PALD1 – Paladin, Gallus gallus

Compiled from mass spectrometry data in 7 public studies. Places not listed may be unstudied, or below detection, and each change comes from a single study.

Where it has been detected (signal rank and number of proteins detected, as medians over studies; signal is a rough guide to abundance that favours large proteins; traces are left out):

• midbrain | rank 1700 of 5800 (1 study)
• DT40 cells | rank 1700 of 5100 (2 studies, 1600 to 1700)
• bursa of Fabricius (Gallus gallus with Reticuloendotheliosis virus) | rank 2500 of 5600 (1 study)
• brain | rank 3800 of 6300 (1 study)

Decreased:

• chondrogenic micromass cultures from chicken embryonic limb bud chondroprogenitor cells; day 15 vs day 1 of chondrogenic culture: 1.9-fold (n=3)

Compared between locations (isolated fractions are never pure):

• Gallus gallus embryo cells; migrasomes (collagen) vs cell body: 2.2-fold higher (n=3)